== zgc:77375 (Haloacid dehalogenase-like hydrolase domain-containing 5), Danio rerio ==

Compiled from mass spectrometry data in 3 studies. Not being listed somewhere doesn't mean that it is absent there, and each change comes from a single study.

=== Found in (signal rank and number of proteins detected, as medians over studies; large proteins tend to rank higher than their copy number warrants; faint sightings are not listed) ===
- embryo — #2600 of 7700 (1 study)
- sperm — #2500 of 4700 (1 study)
- larva — #4000 of 6000 (1 study)